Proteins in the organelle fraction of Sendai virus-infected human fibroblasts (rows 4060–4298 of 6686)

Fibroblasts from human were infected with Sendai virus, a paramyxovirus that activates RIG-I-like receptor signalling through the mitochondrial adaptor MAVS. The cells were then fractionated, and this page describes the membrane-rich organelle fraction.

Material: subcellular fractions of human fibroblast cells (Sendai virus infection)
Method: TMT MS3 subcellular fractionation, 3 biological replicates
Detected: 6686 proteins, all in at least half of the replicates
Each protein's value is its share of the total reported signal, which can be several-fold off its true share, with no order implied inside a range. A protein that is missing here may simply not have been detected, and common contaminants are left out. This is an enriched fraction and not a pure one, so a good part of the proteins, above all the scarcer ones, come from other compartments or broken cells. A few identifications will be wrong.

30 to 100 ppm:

| gene name | accession | description | usual location |
| --- | --- | --- | --- |
| ABLIM3 | O94929 | Actin-binding LIM protein 3 | cytoplasm |
| ACACB | O00763 | Acetyl-CoA carboxylase 2 | mitochondrion |
| ADA | P00813 | Adenosine deaminase | cell membrane and cell junction |
| AGPAT5 | Q9NUQ2 | 1-acyl-sn-glycerol-3-phosphate acyltransferase epsilon | endoplasmic reticulum and nucleus |
| AKAP8 | O43823 | A-kinase anchor protein 8 | nucleus and nucleolus |
| ANKRD52 | Q8NB46 | Serine/threonine-protein phosphatase 6 regulatory ankyrin repeat subunit C |  |
| AP3M2 | P53677 | AP-3 complex subunit mu-2 | Golgi and cytoplasmic vesicle membrane |
| APAF1 | O14727 | Apoptotic protease-activating factor 1 | cytoplasm |
| ARAF | P10398 | Serine/threonine-protein kinase A-Raf |  |
| ARHGAP23 | Q9P227 | Rho GTPase-activating protein 23 |  |
| ATP5F1D | P30049 | ATP synthase F(1) complex subunit delta, mitochondrial | mitochondrion |
| ATR | Q13535 | Serine/threonine-protein kinase ATR | nucleus and chromosome |
| BCCIP | Q9P287 | BRCA2 and CDKN1A-interacting protein | nucleus and cytoplasm |
| BCKDK | O14874 | Branched-chain alpha-ketoacid dehydrogenase kinase | mitochondrion |
| BCL2L12 | Q9HB09 | Bcl-2-like protein 12 |  |
| BLZF1 | Q9H2G9 | Golgin-45 | Golgi and nucleus |
| BMPER | Q8N8U9 | BMP-binding endothelial regulator protein | secreted |
| BOLA3 | Q53S33 | BolA-like protein 3 | mitochondrion |
| BTG3 | Q14201 | Protein BTG3 |  |
| BUB1 | O43683 | Mitotic checkpoint serine/threonine-protein kinase BUB1 | nucleus and chromosome |
| C2CD2 | Q9Y426 | C2 domain-containing protein 2 | membrane |
| CAND2 | O75155 | Cullin-associated NEDD8-dissociated protein 2 | nucleus |
| CBS | P35520 | Cystathionine beta-synthase | cytoplasm and nucleus |
| CBX1 | P83916 | Chromobox protein homolog 1 | nucleus |
| CCDC25 | Q86WR0 | Coiled-coil domain-containing protein 25 | cell membrane and endomembrane system |
| CCDC92 | Q53HC0 | Coiled-coil domain-containing protein 92 | cytoplasm and cytoskeleton |
| CCND1 | P24385 | G1/S-specific cyclin-D1 | nucleus and cytoplasm |
| CDC42EP3 | Q9UKI2 | Cdc42 effector protein 3 | endomembrane system and cytoplasm |
| CDCA2 | Q69YH5 | Cell division cycle-associated protein 2 | nucleus |
| CDK12 | Q9NYV4 | Cyclin-dependent kinase 12 | nucleus |
| CDK16 | Q00536 | Cyclin-dependent kinase 16 | cytoplasm and cytoplasmic vesicle |
| CHAF1B | Q13112 | Chromatin assembly factor 1 subunit B | nucleus and cytoplasm |
| CHD2 | O14647 | Chromodomain-helicase-DNA-binding protein 2 | nucleus |
| CHD8 | Q9HCK8 | Chromodomain-helicase-DNA-binding protein 8 | nucleus |
| CIAPIN1 | Q6FI81 | Anamorsin | cytoplasm and nucleus |
| CLSTN1 | O94985 | Calsyntenin-1 | postsynaptic cell membrane and endoplasmic reticulum |
| COMMD5 | Q9GZQ3 | COMM domain-containing protein 5 | cytoplasm and nucleus |
| COMMD6 | Q7Z4G1 | COMM domain-containing protein 6 | nucleus and cytoplasm |
| CORO2B | Q9UQ03 | Coronin-2B | cytoplasm and cytoskeleton |
| COX7A2 | P14406 | Cytochrome c oxidase subunit 7A2, mitochondrial | mitochondrion |
| COX7A2L | O14548 | Cytochrome c oxidase subunit 7A2-like, mitochondrial | mitochondrion |
| CPAP | Q9HC77 | Centrosomal P4.1-associated protein | cytoplasm and cytoskeleton |
| CWC22 | Q9HCG8 | Pre-mRNA-splicing factor CWC22 homolog | nucleus |
| CYB5B | O43169 | Cytochrome b5 type B | mitochondrion |
| DCAF13 | Q9NV06 | DDB1- and CUL4-associated factor 13 | nucleus and nucleolus |
| DCAKD | Q8WVC6 | Dephospho-CoA kinase domain-containing protein |  |
| DCTN6 | O00399 | Dynactin subunit 6 | cytoplasm and cytoskeleton |
| DDB2 | Q92466 | DNA damage-binding protein 2 | nucleus and chromosome |
| DEGS1 | O15121 | Sphingolipid delta(4)-desaturase DES1 | mitochondrion and endoplasmic reticulum |
| DENND5A | Q6IQ26 | DENN domain-containing protein 5A | Golgi |
| DGCR8 | Q8WYQ5 | Microprocessor complex subunit DGCR8 | nucleus and nucleolus |
| DHRS1 | Q96LJ7 | Dehydrogenase/reductase SDR family member 1 | endoplasmic reticulum |
| DIMT1 | Q9UNQ2 | Dimethyladenosine transferase | nucleus and nucleoplasm |
| DLG3 | Q92796 | Disks large homolog 3 |  |
| DNPEP | Q9ULA0 | Aspartyl aminopeptidase | cytoplasm |
| DOK1 | Q99704 | Docking protein 1 | cytoplasm and nucleus |
| DTD1 | Q8TEA8 | D-aminoacyl-tRNA deacylase 1 | nucleus and cytoplasm |
| DYNLT1 | P63172 | Dynein light chain Tctex-type 1 | Golgi and cytoplasm |
| EFCAB14 | O75071 | EF-hand calcium-binding domain-containing protein 14 |  |
| EHMT2 | Q96KQ7 | Histone-lysine N-methyltransferase EHMT2 | nucleus and chromosome |
| ELOB | Q15370 | Elongin-B | nucleus |
| ELOC | Q15369 | Elongin-C | nucleus |
| EMG1 | Q92979 | Ribosomal RNA small subunit methyltransferase NEP1 | nucleus and nucleolus |
| EPHA5 | P54756 | Ephrin type-A receptor 5 | cell membrane and cell projection |
| ERCC3 | P19447 | General transcription and DNA repair factor IIH helicase/translocase subunit XPB | nucleus |
| EXOSC7 | Q15024 | Exosome complex component RRP42 | nucleus and nucleolus |
| FAM98B | Q52LJ0 | Protein FAM98B | nucleus and cytoplasm |
| FANCD2 | Q9BXW9 | Fanconi anemia group D2 protein | nucleus |
| FASTKD5 | Q7L8L6 | FAST kinase domain-containing protein 5, mitochondrial | mitochondrion |
| FBXL20 | Q96IG2 | F-box/LRR-repeat protein 20 | cytoplasm |
| FDX1 | P10109 | Adrenodoxin, mitochondrial | mitochondrion |
| FOXP1 | Q9H334 | Forkhead box protein P1 | nucleus |
| GALC | P54803 | Galactocerebrosidase | lysosome |
| GEMIN8 | Q9NWZ8 | Gem-associated protein 8 | nucleus and gem |
| GNPDA1 | P46926 | Glucosamine-6-phosphate deaminase 1 | cytoplasm |
| GPAA1 | O43292 | GPI-anchor transamidase component GPAA1 | endoplasmic reticulum |
| GPR89A | B7ZAQ6 | Golgi pH regulator A | Golgi |
| GTPBP6 | O43824 | Putative GTP-binding protein 6 |  |
| GUK1 | Q16774 | Guanylate kinase | photoreceptor inner segment and cytoplasm |
| GXYLT1 | Q4G148 | Glucoside xylosyltransferase 1 | membrane |
| H1-10 | Q92522 | Histone H1.10 | nucleus and chromosome |
| HABP2 | Q14520 | Factor VII-activating protease | secreted |
| HAUS4 | Q9H6D7 | HAUS augmin-like complex subunit 4 | cytoplasm and cytoskeleton |
| HDAC7 | Q8WUI4 | Histone deacetylase 7 | nucleus and cytoplasm |
| HEATR5A | Q86XA9 | HEAT repeat-containing protein 5A |  |
| HMCES | Q96FZ2 | Abasic site processing protein HMCES | chromosome |
| HNRNPH2 | P55795 | Heterogeneous nuclear ribonucleoprotein H2 | nucleus and nucleoplasm |
| HSDL1 | Q3SXM5 | Inactive hydroxysteroid dehydrogenase-like protein 1 | mitochondrion |
| HTRA2 | O43464 | Serine protease HTRA2, mitochondrial | mitochondrion and endoplasmic reticulum |
| IFT56 | A0AVF1 | Intraflagellar transport protein 56 | cell projection and cilium |
| IGFBP4 | P22692 | Insulin-like growth factor-binding protein 4 | secreted |
| INTS3 | Q68E01 | Integrator complex subunit 3 | nucleus and cytoplasm |
| INTS6 | Q9UL03 | Integrator complex subunit 6 | nucleus and chromosome |
| IRGQ | Q8WZA9 | Immunity-related GTPase family Q protein | lysosome and cytoplasmic vesicle |
| KCTD3 | Q9Y597 | BTB/POZ domain-containing protein KCTD3 | cell membrane |
| KLHDC4 | Q8TBB5 | Kelch domain-containing protein 4 |  |
| KMT2D | O14686 | Histone-lysine N-methyltransferase 2D | nucleus |
| KRI1 | Q8N9T8 | Protein KRI1 homolog |  |
| KTI12 | Q96EK9 | Protein KTI12 homolog |  |
| LAMTOR3 | Q9UHA4 | Ragulator complex protein LAMTOR3 | late endosome membrane |
| LDLRAP1 | Q5SW96 | Low density lipoprotein receptor adapter protein 1 | cytoplasm |
| LMF2 | Q9BU23 | Lipase maturation factor 2 | endoplasmic reticulum |
| LPCAT3 | Q6P1A2 | Lysophospholipid acyltransferase 5 | endoplasmic reticulum |
| LRRC7 | Q96NW7 | Leucine-rich repeat-containing protein 7 | cytoplasm and postsynaptic density |
| MADD | Q8WXG6 | MAP kinase-activating death domain protein | cell membrane and cytoplasm |
| MAN2A2 | P49641 | Alpha-mannosidase 2x | Golgi |
| MANBAL | Q9NQG1 | Protein MANBAL | membrane |
| MAPRE2 | Q15555 | Microtubule-associated protein RP/EB family member 2 | cytoplasm and cytoskeleton |
| MBLAC2 | Q68D91 | Acyl-coenzyme A thioesterase MBLAC2 | endoplasmic reticulum and cell membrane |
| MED23 | Q9ULK4 | Mediator of RNA polymerase II transcription subunit 23 | nucleus |
| MELK | Q14680 | Maternal embryonic leucine zipper kinase | cell membrane |
| MEPCE | Q7L2J0 | 7SK snRNA methylphosphate capping enzyme | nucleus |
| METTL26 | Q96S19 | Methyltransferase-like 26 |  |
| METTL9 | Q9H1A3 | Protein-L-histidine N-pros-methyltransferase | endoplasmic reticulum and mitochondrion |
| MGLL | Q99685 | Monoglyceride lipase | cytoplasm and cytosol |
| MRPL32 | Q9BYC8 | Large ribosomal subunit protein bL32m | mitochondrion |
| MRPL43 | Q8N983 | Large ribosomal subunit protein mL43 | mitochondrion |
| MRPL53 | Q96EL3 | Large ribosomal subunit protein mL53 | mitochondrion |
| MSRB3 | Q8IXL7 | Methionine-R-sulfoxide reductase B3 | endoplasmic reticulum and mitochondrion |
| MTFR1L | Q9H019 | Mitochondrial fission regulator 1-like | mitochondrion |
| MTMR1 | Q13613 | Phosphatidylinositol-3-phosphate phosphatase MTMR1 | cell membrane and cytoplasm |
| MTMR12 | Q9C0I1 | Myotubularin-related protein 12 | cytoplasm and sarcoplasmic reticulum |
| MYEF2 | Q9P2K5 | Myelin expression factor 2 | nucleus |
| MYG1 | Q9HB07 | MYG1 exonuclease | nucleus and nucleoplasm |
| NAALADL2 | Q58DX5 | Inactive N-acetylated-alpha-linked acidic dipeptidase-like protein 2 | membrane |
| NCALD | P61601 | Neurocalcin-delta |  |
| NCBP3 | Q53F19 | Nuclear cap-binding protein subunit 3 | nucleus and cytoplasm |
| NCOA5 | Q9HCD5 | Nuclear receptor coactivator 5 | nucleus |
| NDUFB5 | O43674 | NADH dehydrogenase [ubiquinone] 1 beta subcomplex subunit 5, mitochondrial | mitochondrion |
| NEK6 | Q9HC98 | Serine/threonine-protein kinase Nek6 | cytoplasm and nucleus |
| NOC2L | Q9Y3T9 | Nucleolar complex protein 2 homolog | nucleus and nucleoplasm |
| NOC4L | Q9BVI4 | Nucleolar complex protein 4 homolog | nucleus and nucleolus |
| NOL8 | Q76FK4 | Nucleolar protein 8 | nucleus and nucleolus |
| NUBPL | Q8TB37 | Iron-sulfur cluster transfer protein NUBPL | mitochondrion |
| NUDT21 | O43809 | Cleavage and polyadenylation specificity factor subunit 5 | nucleus and cytoplasm |
| NUP58 | Q9BVL2 | Nucleoporin p58/p45 | nucleus and nuclear pore complex |
| NVL | O15381 | Nuclear valosin-containing protein-like | nucleus and nucleoplasm |
| OCIAD2 | Q56VL3 | OCIA domain-containing protein 2 | endosome and mitochondrion |
| OGFR | Q9NZT2 | Opioid growth factor receptor | cytoplasm and nucleus |
| OSTF1 | Q92882 | Osteoclast-stimulating factor 1 | cytoplasm |
| OTUB1 | Q96FW1 | Ubiquitin thioesterase OTUB1 | cytoplasm |
| OTUD6B | Q8N6M0 | Deubiquitinase OTUD6B |  |
| PAXBP1 | Q9Y5B6 | PAX3- and PAX7-binding protein 1 | nucleus |
| PCF11 | O94913 | Pre-mRNA cleavage complex 2 protein Pcf11 | nucleus |
| PCID2 | Q5JVF3 | PCI domain-containing protein 2 | cytoplasm and nucleus |
| PCYT2 | Q99447 | Ethanolamine-phosphate cytidylyltransferase |  |
| PDCD4 | Q53EL6 | Programmed cell death protein 4 | nucleus and cytoplasm |
| PDCD5 | O14737 | Programmed cell death protein 5 |  |
| PDZRN3 | Q9UPQ7 | E3 ubiquitin-protein ligase PDZRN3 | synapse and cytoplasm |
| PGM2L1 | Q6PCE3 | Glucose 1,6-bisphosphate synthase | cytoplasm and cytosol |
| PKMYT1 | Q99640 | Membrane-associated tyrosine- and threonine-specific cdc2-inhibitory kinase | endoplasmic reticulum and Golgi |
| POLB | P06746 | DNA polymerase beta | nucleus and cytoplasm |
| POLR1B | Q9H9Y6 | DNA-directed RNA polymerase I subunit RPA2 | nucleus and nucleolus |
| PPIL2 | Q13356 | RING-type E3 ubiquitin-protein ligase PPIL2 | nucleus |
| PPP3CB | P16298 | Serine/threonine-protein phosphatase 2B catalytic subunit beta isoform | cytoplasm |
| PSMD9 | O00233 | 26S proteasome non-ATPase regulatory subunit 9 |  |
| PSMF1 | Q92530 | Proteasome inhibitor PI31 subunit | cytoplasm and endoplasmic reticulum |
| PTGR3 | Q8N4Q0 | Prostaglandin reductase 3 | peroxisome |
| PWP2 | Q15269 | Periodic tryptophan protein 2 homolog | nucleus and nucleolus |
| RANBP3 | Q9H6Z4 | Ran-binding protein 3 | cytoplasm and nucleus |
| RAPGEF2 | Q9Y4G8 | Rap guanine nucleotide exchange factor 2 | cytoplasm and perinuclear region |
| RAPGEF6 | Q8TEU7 | Rap guanine nucleotide exchange factor 6 | cytoplasm and cell membrane |
| RBM34 | P42696 | RNA-binding protein 34 | nucleus and nucleolus |
| RCOR3 | Q9P2K3 | REST corepressor 3 | nucleus |
| RHBDF1 | Q96CC6 | Inactive rhomboid protein 1 | endoplasmic reticulum and Golgi |
| RIDA | P52758 | 2-iminobutanoate/2-iminopropanoate deaminase | cytoplasm and nucleus |
| RILPL1 | Q5EBL4 | RILP-like protein 1 | cytoplasm and cytosol |
| RIOK3 | O14730 | Serine/threonine-protein kinase RIO3 | cytoplasm |
| RPL36AL | Q969Q0 | Ribosomal protein eL42-like | cytoplasm |
| RPL7L1 | Q6DKI1 | Ribosomal protein uL30-like |  |
| RPS6KA4 | O75676 | Ribosomal protein S6 kinase alpha-4 | nucleus |
| RTF2 | Q9BY42 | Replication termination factor 2 | chromosome |
| SASS6 | Q6UVJ0 | Spindle assembly abnormal protein 6 homolog | cytoplasm and cytoskeleton |
| SDAD1 | Q9NVU7 | Protein SDA1 homolog | nucleus and nucleolus |
| SERINC1 | Q9NRX5 | Serine incorporator 1 | endoplasmic reticulum |
| SERINC3 | Q13530 | Serine incorporator 3 | cell membrane and Golgi |
| SERPINB1 | P30740 | Leukocyte elastase inhibitor | secreted and cytoplasm |
| SET | Q01105 | Protein SET | cytoplasm and cytosol |
| SLBP | Q14493 | Histone RNA hairpin-binding protein | cytoplasm and nucleus |
| SLC25A15 | Q9Y619 | Mitochondrial ornithine transporter 1 | mitochondrion |
| SLC25A16 | P16260 | Solute carrier family 25 member 16 | mitochondrion |
| SLC39A6 | Q13433 | Zinc transporter ZIP6 | cell membrane and cell projection |
| SMAD4 | Q13485 | Mothers against decapentaplegic homolog 4 | cytoplasm and nucleus |
| SMARCAD1 | Q9H4L7 | SWI/SNF-related matrix-associated actin-dependent regulator of chromatin subfamily A containing DEAD/H box 1 | nucleus and chromosome |
| SMARCE1 | Q969G3 | SWI/SNF-related matrix-associated actin-dependent regulator of chromatin subfamily E member 1 | nucleus |
| SMC6 | Q96SB8 | Structural maintenance of chromosomes protein 6 | nucleus and chromosome |
| SMG5 | Q9UPR3 | Nonsense-mediated mRNA decay factor SMG5 | cytoplasm and nucleus |
| SPDL1 | Q96EA4 | Protein Spindly | cytoplasm and cytoskeleton |
| SPRYD3 | Q8NCJ5 | SPRY domain-containing protein 3 |  |
| SRSF7 | Q16629 | Serine/arginine-rich splicing factor 7 | nucleus and cytoplasm |
| SUGP2 | Q8IX01 | SURP and G-patch domain-containing protein 2 | nucleus |
| SYNPO2 | Q9UMS6 | Synaptopodin-2 | nucleus and cytoplasm |
| TANK | Q92844 | TRAF family member-associated NF-kappa-B activator | cytoplasm |
| TERT | O14746 | Telomerase reverse transcriptase | nucleus and nucleolus |
| TEX10 | Q9NXF1 | Testis-expressed protein 10 | nucleus and nucleoplasm |
| TEX30 | Q5JUR7 | Testis-expressed protein 30 |  |
| THEM4 | Q5T1C6 | Acyl-coenzyme A thioesterase THEM4 | cell membrane and cell projection |
| THOC3 | Q96J01 | THO complex subunit 3 | nucleus |
| TJAP1 | Q5JTD0 | Tight junction-associated protein 1 | Golgi and cell junction |
| TLE4 | Q04727 | Transducin-like enhancer protein 4 | nucleus |
| TM9SF1 | O15321 | Transmembrane 9 superfamily member 1 | lysosome and cytoplasmic vesicle |
| TMED3 | Q9Y3Q3 | Transmembrane emp24 domain-containing protein 3 | endoplasmic reticulum and Golgi |
| TMEM126A | Q9H061 | Transmembrane protein 126A | mitochondrion |
| TMEM168 | Q9H0V1 | Transmembrane protein 168 | nucleus |
| TMEM230 | Q96A57 | Transmembrane protein 230 | membrane and Golgi |
| TMEM33 | P57088 | Transmembrane protein 33 | endoplasmic reticulum and melanosome |
| TMEM62 | Q0P6H9 | Transmembrane protein 62 | membrane |
| TMEM63B | Q5T3F8 | Mechanosensitive cation channel TMEM63B | cell membrane and endoplasmic reticulum |
| TMEM97 | Q5BJF2 | Sigma intracellular receptor 2 | rough endoplasmic reticulum membrane and nucleus |
| TP53I11 | O14683 | Tumor protein p53-inducible protein 11 | membrane |
| TRAF3IP1 | Q8TDR0 | TRAF3-interacting protein 1 | cytoplasm and cytoskeleton |
| TRIM2 | Q9C040 | Tripartite motif-containing protein 2 | cytoplasm |
| TRIM21 | P19474 | E3 ubiquitin-protein ligase TRIM21 | cytoplasm and cytoplasmic vesicle |
| TRIM38 | O00635 | E3 ubiquitin-protein ligase TRIM38 | cytoplasm |
| TSPAN5 | P62079 | Tetraspanin-5 | cell membrane |
| TTC27 | Q6P3X3 | Tetratricopeptide repeat protein 27 |  |
| TTC39C | Q8N584 | Tetratricopeptide repeat protein 39C |  |
| TXNDC9 | O14530 | Thioredoxin domain-containing protein 9 | cytoplasm and nucleus |
| UBE2C | O00762 | Ubiquitin-conjugating enzyme E2 C |  |
| UBE2J1 | Q9Y385 | Ubiquitin-conjugating enzyme E2 J1 | endoplasmic reticulum |
| UBE2Q1 | Q7Z7E8 | Ubiquitin-conjugating enzyme E2 Q1 | nucleus and cell projection |
| UBXN1 | Q04323 | UBX domain-containing protein 1 | cytoplasm |
| UBXN6 | Q9BZV1 | UBX domain-containing protein 6 | cytoplasm and cytosol |
| UQCRH | P07919 | Cytochrome b-c1 complex subunit 6, mitochondrial | mitochondrion |
| UTP18 | Q9Y5J1 | U3 small nucleolar RNA-associated protein 18 homolog | nucleus and nucleolus |
| UTP25 | Q68CQ4 | U3 small nucleolar RNA-associated protein 25 homolog | nucleus and nucleolus |
| VEPH1 | Q14D04 | Ventricular zone-expressed PH domain-containing protein homolog 1 | cell membrane |
| VIRMA | Q69YN4 | Protein virilizer homolog | nucleus and nucleoplasm |
| VPS25 | Q9BRG1 | Vacuolar protein-sorting-associated protein 25 | cytoplasm and endosome membrane |
| WDR37 | Q9Y2I8 | WD repeat-containing protein 37 | cytoplasm and nucleus |
| XRCC1 | P18887 | DNA repair protein XRCC1 | nucleus and chromosome |
| ZC3H12C | Q9C0D7 | Probable ribonuclease ZC3H12C |  |
| ZC3H13 | Q5T200 | Zinc finger CCCH domain-containing protein 13 | nucleus and nucleoplasm |
| ZC3H4 | Q9UPT8 | Zinc finger CCCH domain-containing protein 4 | chromosome |
| ZC3HAV1L | Q96H79 | Zinc finger CCCH-type antiviral protein 1-like |  |
| ZFYVE9 | O95405 | Zinc finger FYVE domain-containing protein 9 | cytoplasm and early endosome membrane |
| ZNF148 | Q9UQR1 | Zinc finger protein 148 | nucleus |
| ZNF318 | Q5VUA4 | Zinc finger protein 318 | nucleus |
| ZNF326 | Q5BKZ1 | DBIRD complex subunit ZNF326 | nucleus |